## Ubiquinone biosynthesis protein (COQ9), Felis catus

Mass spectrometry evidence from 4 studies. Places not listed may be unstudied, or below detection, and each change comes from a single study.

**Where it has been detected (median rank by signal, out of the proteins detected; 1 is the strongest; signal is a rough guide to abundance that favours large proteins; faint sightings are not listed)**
• heart; rank 160 of 530 (1 study)
• oocytes; rank 480 of 3200 (1 study)
• skeletal muscle; rank 630 of 2100 (1 study)
• renal cortex; rank 1000 of 2600 (1 study)
• renal medulla; rank 1100 of 2400 (1 study)